## Snx9 (Sorting nexin-9) in Mus musculus [Q91VH2] (entries 1 to 186 of 372)

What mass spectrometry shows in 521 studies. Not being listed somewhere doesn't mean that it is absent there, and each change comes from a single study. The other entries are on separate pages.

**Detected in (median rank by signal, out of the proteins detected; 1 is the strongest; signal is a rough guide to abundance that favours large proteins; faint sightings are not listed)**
liver sinusoidal endothelial cells; #330 of 6500 (1 study)
pericytes; #440 of 5000 (1 study)
liver endothelial cells; #430 of 4100 (1 study)
LLC cells; #500 of 5500 (1 study)
tenocytes; #540 of 6200 (1 study)
kidney glomerulus; #720 of 8800 (1 study)
glomeruli; #830 of 9700 (1 study)
C2C12 cells; #680 of 6100 (2 studies, 400 to 950)
bEnd.3 cells; #690 of 5300 (2 studies, 660 to 720)
lung adenocarcinoma cells; #790 of 5500 (1 study)
late 2-cell embryo; #890 of 5200 (2 studies, 760 to 1000)
MII oocytes; #880 of 5200 (3 studies, 850 to 1000)
ML-1 cells; #1000 of 7000 (1 study)
kidney medullary cells; #820 of 4200 (1 study)
podocytes; #970 of 5500 (2 studies, 950 to 990)
activated B cells; #1200 of 7800 (2 studies, 930 to 1400)
MutuDC cells; #1100 of 6400 (1 study)
CLU177 cells; #850 of 4100 (1 study)
oocytes; #790 of 3600 (3 studies, 360 to 890)
Th2 cells; #1100 of 7200 (2 studies, 520 to 1700)
late 1-cell embryo; #990 of 5200 (2 studies, 890 to 1100)
fibroblasts; #1100 of 6400 (2 studies, 950 to 1200)
NIH-3T3 cells; #930 of 4600 (8 studies, middle half 870 to 990)
RAW264.7 cells; #960 of 4900 (5 studies, 410 to 1400)
B cells; #1100 of 6000 (3 studies, 960 to 1800)
lymph node fibroblastic reticular cells; #730 of 2800 (1 study)
nucleus pulposus; #900 of 4300 (1 study)
Th17 cells; #1100 of 6000 (1 study)
intestinal epithelial cells; #1200 of 7300 (1 study)
RAW264.7 cells (Mus musculus with Streptococcus suis); #780 of 2800 (1 study)
E0771 cells; #1200 of 6000 (1 study)
bone marrow-derived macrophages; #1100 of 5100 (11 studies, middle half 1000 to 1300)
embryonic fibroblasts; #1100 of 5000 (25 studies, middle half 850 to 1600)
small cell lung cancer cells; #1200 of 5700 (1 study)
small intestine epithelium; #1000 of 4200 (2 studies, 790 to 1200)
thoracic aorta; #1400 of 7900 (1 study)
skin fibroblasts; #1100 of 5400 (1 study)
orthotopic ovarian tumor; #470 of 930 (1 study)
macrophages; #1100 of 5500 (2 studies, 910 to 1400)
preosteoclasts; #1200 of 5600 (1 study)
glomerular endothelial cells; #980 of 4000 (1 study)
lung fibroblasts; #1300 of 7100 (1 study)
alveolar macrophages; #1000 of 4000 (1 study)
cultured microglia; #1300 of 7000 (1 study)
spleen B cells; #1200 of 5900 (2 studies)
blood myeloid cells; #1200 of 6000 (1 study)
splenic red pulp macrophages; #1300 of 6400 (1 study)
Hoxb8-derived macrophages; #1200 of 5100 (2 studies, 1100 to 1300)
peritoneal macrophages; #1400 of 6800 (1 study)
IMG microglial cells; #1500 of 7700 (2 studies, 1300 to 1700)
aortic root; #850 of 2400 (1 study)
intestinal villus; #550 of 1000 (1 study)
spleen; #1400 of 6300 (12 studies, middle half 1200 to 1700)
colon (Mus musculus with Citrobacter rodentium); #1200 of 4700 (1 study)
small intestine; #1300 of 5200 (3 studies, 510 to 1500)
large intestine; #1500 of 7300 (1 study)
subcutaneous white adipose tissue; #1400 of 6100 (3 studies, 1400 to 1500)
cardiac endothelial cells; #840 of 2100 (1 study)
ileum; #1400 of 6100 (1 study)
jejunum; #1200 of 4500 (4 studies, 530 to 2500)
intestine; #1400 of 6000 (4 studies, 970 to 1600)
glomerulus; #1200 of 4200 (5 studies, 820 to 1500)
morula; #1200 of 4300 (2 studies, 1000 to 1400)
peritoneal mast cells; #1300 of 4700 (1 study)
dorsal root ganglion macrophages; #810 of 1900 (1 study)
muscle stem cells; #1400 of 5900 (2 studies, 1000 to 1900)
gastric epithelial cells; #1300 of 4400 (1 study)
gonadal adipose tissue; #1500 of 6400 (1 study)
cortical thymic epithelial cells; #1000 of 2900 (1 study)
TtT/GF cells; #850 of 2000 (1 study)
mesangial cells; #1100 of 3500 (1 study)
CT26 cells; #890 of 2100 (1 study)
peritoneal exudate cells; #1300 of 4700 (1 study)
bone marrow; #1700 of 7600 (2 studies, 1300 to 2100)
B16 cells; #1500 of 5600 (1 study)
3T3-L1 adipocytes; #1100 of 3000 (1 study)
cortical astrocytes; #1600 of 6500 (1 study)
liver-recruited macrophages; #1400 of 4600 (1 study)
kidney; #1400 of 5200 (24 studies, middle half 1200 to 1700)
gonadal white adipocytes; #1800 of 7600 (1 study)
2-cell embryo; #880 of 1800 (2 studies, 850 to 910)
epididymal white adipose tissue; #1500 of 5500 (4 studies, 630 to 2700)
pulmonary artery smooth muscle cells; #980 of 2200 (1 study)
mammary tumor cells; #1100 of 2700 (1 study)
intestinal organoids; #1400 of 4600 (3 studies, 1100 to 2200)
BV-2 cells; #1700 of 6100 (4 studies, 1100 to 2700)
stomach; #1900 of 7700 (3 studies, 1200 to 2300)
C2C12 myotubes; #1300 of 3700 (4 studies, 210 to 2300)
MPC3 cells; #1100 of 2500 (1 study)
full-grown oocytes; #1200 of 3200 (2 studies, 1100 to 1400)
1-cell embryo; #980 of 2000 (2 studies, 950 to 1000)
kidney tubules; #1700 of 6100 (2 studies, 1600 to 1800)
8-cell embryo; #970 of 1900 (4 studies, 780 to 1000)
spinal cord macrophages; #2000 of 8400 (1 study)
iKras PDAC cells; #1600 of 5100 (1 study)
N9 microglia; #1800 of 6300 (1 study)
LM3 cells; #1700 of 5800 (1 study)
4-cell embryo; #1000 of 2000 (3 studies, 860 to 1100)
oocytes and preimplantation embryos; #1200 of 2600 (1 study)
Paneth cells; #1600 of 4600 (1 study)
colon epithelial cells; #1800 of 5800 (4 studies, 1400 to 2200)
lung; #1800 of 5700 (18 studies, middle half 1400 to 1900)
blastocyst; #1600 of 4400 (3 studies, 1500 to 2200)
pancreas; #2000 of 7400 (2 studies, 1700 to 2400)
AML cells; #1800 of 5600 (1 study)
lung tumor-derived cells; #1000 of 1800 (1 study)
distal colon; #1900 of 6000 (1 study)
ovary; #2000 of 6900 (2 studies, 1900 to 2100)
immortalized bone marrow-derived macrophages; #1600 of 4400 (5 studies, 1400 to 2300)
microglia; #1900 of 6000 (9 studies, middle half 1800 to 2100)
adipose tissue; #2000 of 6500 (1 study)
marginal zone B cells; #1700 of 4900 (1 study)
splenic marginal zone B cells; #1700 of 4900 (1 study)
Paneth cells (Mus musculus with Salmonella enterica); #1700 of 4600 (1 study)
paw skin; #2100 of 6900 (2 studies, 1900 to 2200)
metaphase II oocytes; #1000 of 1600 (1 study)
MEF cells; #1800 of 5100 (1 study)
primary myoblasts; #1800 of 5000 (2 studies, 1300 to 2200)
hematopoietic progenitor cells; #2000 of 6600 (1 study)
cecum; #1600 of 4200 (1 study)
pancreatic islets; #2100 of 7200 (4 studies, 1600 to 2300)
Hepa 1-6 cells; #2000 of 6100 (2 studies, 1700 to 2300)
mIMCD-3 cells; #1800 of 5100 (2 studies, 1200 to 2400)
subcutaneous adipose tissue; #2000 of 6200 (2 studies, 2000 to 2100)
forebrain; #2200 of 7600 (1 study)
calvarial osteoblasts; #1800 of 4800 (1 study)
cecal submucosal edema; #1200 of 2100 (1 study)
aorta; #1600 of 4000 (4 studies, 1100 to 2100)
liver; #1900 of 5200 (69 studies, middle half 1600 to 2100)
thymus; #2300 of 7900 (2 studies)
KP-1 cells; #1600 of 3600 (1 study)
proximal colon; #2000 of 5900 (1 study)
colon epithelium (Mus musculus with Citrobacter rodentium); #2100 of 6300 (1 study)
brown adipose tissue; #1800 of 4700 (8 studies, middle half 1600 to 2000)
brain endothelial cells; #1900 of 4900 (4 studies, 1300 to 2100)
spermatogonia; #2100 of 5900 (2 studies, 1700 to 2500)
J774A.1 cells; #2100 of 5900 (1 study)
tendon; #1500 of 3000 (2 studies, 1400 to 1500)
blood progenitor cells; #2400 of 8300 (1 study)
activated splenocytes; #1900 of 5000 (1 study)
astrocytes; #2200 of 6800 (2 studies, 1900 to 2600)
Pfa1 embryonic fibroblasts; #1400 of 2800 (1 study)
C2C12 myoblasts; #1100 of 1700 (1 study)
lymph node T cells; #2300 of 7000 (1 study)
MIN6 cells; #2500 of 8300 (1 study)
Hoxb8 progenitor cells; #1900 of 4800 (1 study)
skin; #1400 of 2700 (3 studies, 1100 to 2400)
NSC-34 cells; #2200 of 6300 (1 study)
spinal cord stem cell cultures; #2500 of 7700 (1 study)
colon; #1700 of 3700 (10 studies, middle half 1600 to 2100)
Pfa1 cells; #1800 of 4100 (1 study)
T cells; #2400 of 7400 (1 study)
kidney (Mus musculus with Mouse kidney parvovirus); #1300 of 2100 (1 study)
cytotoxic T cells; #2300 of 6600 (5 studies, 2200 to 2700)
AML12 cells; #1800 of 4100 (3 studies, 1700 to 2300)
submandibular gland; #1800 of 3900 (1 study)
BMA3.1A7 cells; #2100 of 5500 (1 study)
spinal cord neural stem cells; #2100 of 5400 (1 study)
mast cells; #2400 of 6600 (1 study)
mini-oocytes; #2300 of 6000 (1 study)
activated CD4+ T cells; #2000 of 4600 (2 studies, 1800 to 2100)
hepatocytes; #2000 of 4900 (4 studies, 1100 to 2800)
visceral adipose tissue; #2300 of 6300 (2 studies, 1900 to 2700)
sublingual gland; #1800 of 3900 (1 study)
dorsal root ganglion; #2600 of 7900 (3 studies, 2400 to 3700)
peripheral nerve; #1600 of 2900 (1 study)
embryo head; #2600 of 7400 (1 study)
sciatic nerve; #2200 of 5500 (6 studies, 1600 to 3000)
CD8+ T cells; #2500 of 6700 (10 studies, middle half 1700 to 2700)
embryo; #2200 of 5400 (2 studies, 1400 to 3100)
diaphragm; #2400 of 6100 (1 study)
spermatocytes; #2500 of 7000 (1 study)
NCU10K cells; #1800 of 3600 (1 study)
primary hepatocytes; #2100 of 4900 (2 studies, 2000 to 2300)
pre-B cells; #1700 of 3000 (2 studies, 1300 to 2000)
osteoclasts; #1800 of 3400 (1 study)
lung neutrophils; #2000 of 4000 (2 studies, 1500 to 2400)
immortalized macrophages; #1800 of 3400 (2 studies, 1200 to 2500)
muscle; #1900 of 3500 (2 studies, 1400 to 2300)
bone marrow neutrophils; #2000 of 4100 (2 studies, 1800 to 2200)
KPK cells; #1900 of 3700 (1 study)
B16-F10 cells; #2700 of 7400 (1 study)
superior mesenteric artery; #1600 of 2400 (1 study)
lung tumor; #2300 of 5000 (2 studies, 1600 to 3000)
cancer-associated fibroblasts; #2400 of 5500 (1 study)
CD4+ T cells; #2700 of 7100 (7 studies, 2000 to 5000)